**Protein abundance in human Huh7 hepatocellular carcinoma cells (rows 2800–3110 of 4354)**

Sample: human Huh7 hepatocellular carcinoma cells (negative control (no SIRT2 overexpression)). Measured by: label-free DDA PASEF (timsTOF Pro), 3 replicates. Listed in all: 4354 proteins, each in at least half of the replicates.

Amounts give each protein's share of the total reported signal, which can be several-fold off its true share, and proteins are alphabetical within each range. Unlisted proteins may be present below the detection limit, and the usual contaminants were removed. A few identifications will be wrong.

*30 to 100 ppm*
  Angio-associated migratory cell protein (AAMP)
  Alanine--tRNA ligase, mitochondrial (AARS2)
  ATP-binding cassette sub-family F member 3 (ABCF3)
  Abl interactor 1 (ABI1)
  Short-chain specific acyl-CoA dehydrogenase, mitochondrial (ACADS)
  Malonate--CoA ligase ACSF3, mitochondrial (ACSF3)
  Acyl-CoA synthetase short-chain family member 3, mitochondrial (ACSS3)
  Disintegrin and metalloproteinase domain-containing protein 9 (ADAM9)
  Gamma-adducin (ADD3)
  Adipose-secreted signaling protein (ADISSP)
  AFG1-like ATPase (AFG1L)
  Annexin A3 (ANXA3)
  AP-3 complex subunit mu-1 (AP3M1)
  Gamma-secretase subunit APH-1A (APH1A)
  Methylthioribulose-1-phosphate dehydratase (APIP)
  Apolipoprotein A-I (APOA1)
  DNA dC->dU-editing enzyme APOBEC-3B (APOBEC3B)
  ADP-ribosylation factor GTPase-activating protein 2 (ARFGAP2)
  ADP-ribosylation factor-related protein 1 (ARFRP1)
  Actin-related protein 2/3 complex subunit 1A (ARPC1A)
  Copper transport protein ATOX1 (ATOX1)
  V-type proton ATPase 116 kDa subunit a 2 (ATP6V0A2)
  Bleomycin hydrolase (BLMH)
  Nucleosome-remodeling factor subunit BPTF (BPTF)
  TATA-binding protein-associated factor 172 (BTAF1)
  Butyrophilin subfamily 2 member A1 (BTN2A1)
  Uncharacterized protein C2orf72 (C2orf72)
  Histone-arginine methyltransferase CARM1 (CARM1)
  Thyroid transcription factor 1-associated protein 26 (CCDC59)
  Cyclin-H (CCNH)
  Copper chaperone for superoxide dismutase (CCS)
  Threonylcarbamoyladenosine tRNA methylthiotransferase (CDKAL1)
  Chromosome alignment-maintaining phosphoprotein 1 (CHAMP1)
  Chitinase domain-containing protein 1 (CHID1)
  Charged multivesicular body protein 4b (CHMP4B)
  Calcium and integrin-binding protein 1 (CIB1)
  Claudin-1 (CLDN1)
  Bis(monoacylglycero)phosphate synthase CLN5 (CLN5)
  Ceroid-lipofuscinosis neuronal protein 6 (CLN6)
  Clustered mitochondria protein homolog (CLUH)
  Metal transporter CNNM4 (CNNM4)
  Conserved oligomeric Golgi complex subunit 2 (COG2)
  COMM domain-containing protein 8 (COMMD8)
  Copine-2 (CPNE2)
  C-terminal-binding protein 2 (CTBP2)
  CTD nuclear envelope phosphatase 1 (CTDNEP1)
  Cullin-2 (CUL2)
  CWF19-like protein 1 (CWF19L1)
  Cytochrome P450 2S1 (CYP2S1)
  CYFIP-related Rac1 interactor B (CYRIB)
  Protein DDI1 homolog 2 (DDI2)
  ATP-dependent DNA helicase DDX31 (DDX31)
  DNA fragmentation factor subunit alpha (DFFA)
  2-oxoadipate dehydrogenase complex component E1 (DHTKD1)
  ATP-dependent DNA/RNA helicase DHX36 (DHX36)
  Pre-mRNA-splicing factor ATP-dependent RNA helicase PRP16 (DHX38)
  ATP-dependent RNA helicase DHX8 (DHX8)
  DnaJ homolog subfamily C member 16 (DNAJC16)
  Zinc finger protein ubi-d4 (DPF2)
  Dolichol-phosphate mannosyltransferase subunit 3 (DPM3)
  Protein C-mannosyl-transferase DPY19L1 (DPY19L1)
  D-aminoacyl-tRNA deacylase 1 (DTD1)
  Proteasome adapter and scaffold protein ECM29 (ECPAS)
  Evolutionarily conserved signaling intermediate in Toll pathway, mitochondrial (ECSIT)
  Enhancer of mRNA-decapping protein 3 (EDC3)
  EH domain-containing protein 4 (EHD4)
  Interferon-induced, double-stranded RNA-activated protein kinase (EIF2AK2)
  Translation initiation factor eIF2B subunit gamma (EIF2B3)
  Translation initiation factor eIF2B subunit epsilon (EIF2B5)
  Very long chain fatty acid elongase 1 (ELOVL1)
  Endoplasmic reticulum aminopeptidase 1 (ERAP1)
  ERO1-like protein beta (ERO1B)
  Exonuclease 3'-5' domain-containing protein 2 (EXD2)
  Exocyst complex component 4 (EXOC4)
  Protein FAM114A2 (FAM114A2)
  Fanconi anemia group I protein (FANCI)
  Fermitin family homolog 2 (FERMT2)
  Fibroblast growth factor receptor 4 (FGFR4)
  Four and a half LIM domains protein 1 (FHL1)
  Protein flightless-1 homolog (FLII)
  Large ribosomal subunit protein mL64 (GADD45GIP1)
  Galactokinase (GALK1)
  Guanidinoacetate N-methyltransferase (GAMT)
  1,4-alpha-glucan-branching enzyme (GBE1)
  GRIP and coiled-coil domain-containing protein 2 (GCC2)
  Glutaryl-CoA dehydrogenase, mitochondrial (GCDH)
  GH3 domain-containing protein (GHDC)
  GRB10-interacting GYF protein 2 (GIGYF2)
  PDZ domain-containing protein GIPC1 (GIPC1)
  Gap junction alpha-1 protein (GJA1)
  Glutaredoxin-1 (GLRX)
  Glutamine synthetase (GLUL)
  Mannose-1-phosphate guanylyltransferase catalytic subunit beta (GMPPB)
  Guanine nucleotide-binding protein subunit alpha-13 (GNA13)
  Bifunctional UDP-N-acetylglucosamine 2-epimerase/N-acetylmannosamine kinase (GNE)
  Golgin subfamily A member 7 (GOLGA7)
  Golgi integral membrane protein 4 (GOLIM4)
  G patch domain-containing protein 4 (GPATCH4)
  Protein GPR107 (GPR107)
  Glutathione peroxidase 1 (GPX1)
  Protein Aster-A (GRAMD1A)
  General transcription factor IIF subunit 1 (GTF2F1)
  General transcription factor 3C polypeptide 3 (GTF3C3)
  General transcription factor 3C polypeptide 5 (GTF3C5)
  Hydroxyacylglutathione hydrolase, mitochondrial (HAGH)
  Heme-binding protein 2 (HEBP2)
  Lymphoid-specific helicase (HELLS)
  Homogentisate 1,2-dioxygenase (HGD)
  Adenosine 5'-monophosphoramidase HINT3 (HINT3)
  Huntingtin-interacting protein 1 (HIP1)
  Porphobilinogen deaminase (HMBS)
  Iron-sulfur cluster co-chaperone protein HscB (HSCB)
  Iron-sulfur cluster assembly factor IBA57, mitochondrial (IBA57)
  Immunoglobulin-binding protein 1 (IGBP1)
  Scaffold protein ILK (ILK)
  Insulin receptor (INSR)
  Integrator complex subunit 1 (INTS1)
  Integrator complex subunit 14 (INTS14)
  Importin-8 (IPO8)
  Iron-sulfur cluster assembly 2 homolog, mitochondrial (ISCA2)
  Isochorismatase domain-containing protein 1 (ISOC1)
  IST1 homolog (IST1)
  Tyrosine-protein kinase JAK1 (JAK1)
  Bifunctional arginine demethylase and lysyl-hydroxylase JMJD6 (JMJD6)
  Histone acetyltransferase KAT7 (KAT7)
  Alpha-ketoglutarate dehydrogenase component 4 (KGD4)
  Protein KRI1 homolog (KRI1)
  Leucine--tRNA ligase, mitochondrial (LARS2)
  Low-density lipoprotein receptor (LDLR)
  LETM1 domain-containing protein 1 (LETMD1)
  Low-density lipoprotein receptor-related protein 10 (LRP10)
  Alpha-2-macroglobulin receptor-associated protein (LRPAP1)
  E3 ubiquitin-protein ligase listerin (LTN1)
  LYR motif-containing protein 4 (LYRM4)
  Mitogen-activated protein kinase kinase kinase kinase 4 (MAP4K4)
  MARCKS-related protein (MARCKSL1)
  Midasin (MDN1)
  MTOR-associated protein MEAK7 (MEAK7)
  Alpha-1,6-mannosyl-glycoprotein 2-beta-N-acetylglucosaminyltransferase (MGAT2)
  [F-actin]-monooxygenase MICAL1 (MICAL1)
  Myeloid leukemia factor 2 (MLF2)
  Protein ENL (MLLT1)
  Malonyl-CoA decarboxylase, mitochondrial (MLYCD)
  ATPase MORC2 (MORC2)
  Motile sperm domain-containing protein 2 (MOSPD2)
  Myelin protein zero-like protein 1 (MPZL1)
  rRNA methyltransferase 1, mitochondrial (MRM1)
  Large ribosomal subunit protein bL17m (MRPL17)
  Large ribosomal subunit protein uL2m (MRPL2)
  Large ribosomal subunit protein bL35m (MRPL35)
  RNA-binding protein Musashi homolog 2 (MSI2)
  NADH-ubiquinone oxidoreductase chain 2 (MT-ND2)
  Metastasis-associated protein MTA1 (MTA1)
  5-formyltetrahydrofolate cyclo-ligase (MTHFS)
  Diphosphomevalonate decarboxylase (MVD)
  N-acetyl-D-glucosamine kinase (NAGK)
  Alpha-N-acetylglucosaminidase (NAGLU)
  Nibrin (NBN)
  Condensin-2 complex subunit D3 (NCAPD3)
  Condensin complex subunit 2 (NCAPH)
  Negative elongation factor E (NELFE)
  Ribosome quality control complex subunit NEMF (NEMF)
  Nipped-B-like protein (NIPBL)
  Nucleolar protein 12 (NOL12)
  H/ACA ribonucleoprotein complex subunit 3 (NOP10)
  Glucocorticoid receptor (NR3C1)
  Nardilysin (NRDC)
  N-terminal Xaa-Pro-Lys N-methyltransferase 1 (NTMT1)
  Cancer-related nucleoside-triphosphatase (NTPCR)
  Osteoclast-stimulating factor 1 (OSTF1)
  Polyadenylate-binding protein-interacting protein 1 (PAIP1)
  Propionyl-CoA carboxylase beta chain, mitochondrial (PCCB)
  Na(+)/H(+) exchange regulatory cofactor NHE-RF3 (PDZK1)
  Plasmanylethanolamine desaturase 1 (PEDS1)
  Phosphoribosylformylglycinamidine synthase (PFAS)
  PHD finger protein 3 (PHF3)
  Phosphatidylinositol 4-kinase type 2-alpha (PI4K2A)
  Lysosomal phospholipase A and acyltransferase (PLA2G15)
  Plasminogen receptor (KT) (PLGRKT)
  Serine/threonine-protein kinase PLK1 (PLK1)
  Procollagen-lysine,2-oxoglutarate 5-dioxygenase 2 (PLOD2)
  Patatin-like phospholipase domain-containing protein 6 (PNPLA6)
  DNA-directed RNA polymerase I subunit RPA49 (POLR1E)
  DNA-directed RNA polymerase I subunit RPA43 (POLR1F)
  DNA-directed RNA polymerase II subunit RPB11-a (POLR2J)
  Protein phosphatase methylesterase 1 (PPME1)
  Serine/threonine-protein phosphatase 2A 65 kDa regulatory subunit A beta isoform (PPP2R1B)
  Serine/threonine-protein phosphatase 5 (PPP5C)
  Serine/threonine-protein phosphatase 6 regulatory subunit 3 (PPP6R3)
  Protein phosphatase PTC7 homolog (PPTC7)
  Proline-rich protein PRCC (PRCC)
  Prolyl endopeptidase (PREP)
  DNA primase large subunit (PRIM2)
  cAMP-dependent protein kinase catalytic subunit alpha (PRKACA)
  Prospero homeobox protein 1 (PROX1)
  Phosphoribosyl pyrophosphate synthase-associated protein 1 (PRPSAP1)
  Protein PRRC1 (PRRC1)
  26S proteasome non-ATPase regulatory subunit 9 (PSMD9)
  Proteasome activator complex subunit 4 (PSME4)
  Proteasome assembly chaperone 1 (PSMG1)
  Pentatricopeptide repeat-containing protein 1, mitochondrial (PTCD1)
  Prothymosin alpha (PTMA)
  Phosphatidylglycerophosphatase and protein-tyrosine phosphatase 1 (PTPMT1)
  Tyrosine-protein phosphatase non-receptor type 11 (PTPN11)
  Poliovirus receptor (PVR)
  Dihydropteridine reductase (QDPR)
  Glutaminyl-peptide cyclotransferase-like protein (QPCTL)
  Transcriptional regulator QRICH1 (QRICH1)
  Sulfhydryl oxidase 2 (QSOX2)
  Rac GTPase-activating protein 1 (RACGAP1)
  Ran-binding protein 9 (RANBP9)
  Ras-related protein Rap-2b (RAP2B)
  Retinoblastoma-binding protein 5 (RBBP5)
  RNA binding protein fox-1 homolog 2 (RBFOX2)
  RNA-binding protein 10 (RBM10)
  RNA-binding protein 26 (RBM26)
  RNA-binding protein 27 (RBM27)
  Retinol dehydrogenase 10 (RDH10)
  Retinol dehydrogenase 14 (RDH14)
  Man(5)GlcNAc(2)-PP-dolichol translocation protein RFT1 (RFT1)
  RAD50-interacting protein 1 (RINT1)
  E3 ubiquitin ligase RNF121 (RNF121)
  Ribosome production factor 1 (RPF1)
  Ribosomal RNA-processing protein 8 (RRP8)
  Ras suppressor protein 1 (RSU1)
  Protein S100-A14 (S100A14)
  Small COPII coat GTPase SAR1B (SAR1B)
  Serine--tRNA ligase, mitochondrial (SARS2)
  Secretory carrier-associated membrane protein 1 (SCAMP1)
  Protein SCO1 homolog, mitochondrial (SCO1)
  N-terminal kinase-like protein (SCYL1)
  Protein transport protein Sec24D (SEC24D)
  Selenide, water dikinase 1 (SEPHS1)
  Selenide, water dikinase 2 (SEPHS2)
  Serpin B9 (SERPINB9)
  Vesicle transport protein SFT2C (SFT2D3)
  Small glutamine-rich tetratricopeptide repeat-containing protein alpha (SGTA)
  Shootin-1 (SHTN1)
  Neutral amino acid transporter A (SLC1A4)
  Equilibrative nucleoside transporter 1 (SLC29A1)
  Zinc transporter 6 (SLC30A6)
  Cationic amino acid transporter 2 (SLC7A2)
  STE20-like serine/threonine-protein kinase (SLK)
  Stromal membrane-associated protein 2 (SMAP2)
  Small integral membrane protein 12 (SMIM12)
  Vacuolar-sorting protein SNF8 (SNF8)
  Sorting nexin-1 (SNX1)
  Sorting nexin-12 (SNX12)
  Sorting nexin-6 (SNX6)
  Sorting nexin-9 (SNX9)
  C-Jun-amino-terminal kinase-interacting protein 4 (SPAG9)
  SPATS2-like protein (SPATS2L)
  SPRY domain-containing protein 7 (SPRYD7)
  Serine palmitoyltransferase 2 (SPTLC2)
  Squalene monooxygenase (SQLE)
  Signal recognition particle 19 kDa protein (SRP19)
  Cohesin subunit SA-2 (STAG2)
  Signal transducing adapter molecule 1 (STAM)
  StAR-related lipid transfer protein 7, mitochondrial (STARD7)
  Starch-binding domain-containing protein 1 (STBD1)
  Striatin (STRN)
  E3 ubiquitin-protein ligase CHIP (STUB1)
  Syntaxin-3 (STX3)
  Serine/threonine-protein kinase TAO3 (TAOK3)
  Antigen peptide transporter 2 (TAP2)
  TBC1 domain family member 15 (TBC1D15)
  Tuftelin-interacting protein 11 (TFIP11)
  Acyl-coenzyme A thioesterase THEM4 (THEM4)
  Thimet oligopeptidase (THOP1)
  Mitochondrial import inner membrane translocase subunit Tim21 (TIMM21)
  Mitochondrial import inner membrane translocase subunit Tim29 (TIMM29)
  Mitochondrial import inner membrane translocase subunit Tim9 (TIMM9)
  Transmembrane protein 135 (TMEM135)
  Transmembrane protein 209 (TMEM209)
  Transmembrane protein 245 (TMEM245)
  Thioredoxin-related transmembrane protein 4 (TMX4)
  Transportin-2 (TNPO2)
  Transportin-3 (TNPO3)
  Target of Myb1 membrane trafficking protein (TOM1)
  Mitochondrial import receptor subunit TOM34 (TOMM34)
  Torsin-1A (TOR1A)
  TOX high mobility group box family member 4 (TOX4)
  Pachytene checkpoint protein 2 homolog (TRIP13)
  tRNA (adenine(58)-N(1))-methyltransferase catalytic subunit TRMT61A (TRMT61A)
  CCA tRNA nucleotidyltransferase 1, mitochondrial (TRNT1)
  Tetraspanin-15 (TSPAN15)
  Tubulin alpha-4A chain (TUBA4A)
  Tubulin beta-4A chain (TUBB4A)
  Thioredoxin domain-containing protein 9 (TXNDC9)
  Thymidylate synthase (TYMS)
  Ubiquitin-conjugating enzyme E2 A (UBE2A)
  Ubiquitin-conjugating enzyme E2 J1 (UBE2J1)
  Ubiquitin-like protein 4A (UBL4A)
  E3 ubiquitin-protein ligase UBR5 (UBR5)
  UBX domain-containing protein 1 (UBXN1)
  Ubiquinol-cytochrome-c reductase complex assembly factor 3 (UQCC3)
  Uroporphyrinogen decarboxylase (UROD)
  Ubiquitin carboxyl-terminal hydrolase 10 (USP10)
  Ubiquitin carboxyl-terminal hydrolase 9X (USP9X)
  rRNA-processing protein UTP23 homolog (UTP23)
  Prefoldin subunit 3 (VBP1)
  Vacuolar protein sorting-associated protein 16 homolog (VPS16)
  Vacuolar protein sorting-associated protein 33A (VPS33A)
  Vacuolar protein sorting-associated protein 4A (VPS4A)
  Tryptophan--tRNA ligase, mitochondrial (WARS2)
  pre-mRNA 3' end processing protein WDR33 (WDR33)
  tRNA (guanine-N(7)-)-methyltransferase non-catalytic subunit WDR4 (WDR4)
  YTH domain-containing family protein 2 (YTHDF2)
  Zinc finger C3HC-type protein 1 (ZC3HC1)
  Zinc finger MYM-type protein 3 (ZMYM3)
  MYND-type zinc finger-containing chromatin reader ZMYND8 (ZMYND8)